**PF3D7_1034800 Uncharacterized protein, Plasmodium falciparum [A0A143ZYJ4]**

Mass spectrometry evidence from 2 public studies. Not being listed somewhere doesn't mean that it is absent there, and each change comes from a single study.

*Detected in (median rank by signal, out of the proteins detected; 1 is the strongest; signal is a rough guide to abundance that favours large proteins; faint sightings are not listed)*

* gametocytes | rank 2000 of 4300 (1 study)
* cultured cells | rank 2600 of 4200 (1 study)
* asexual blood stage (Plasmodium falciparum with Homo sapiens) | rank 3600 of 5900 (1 study)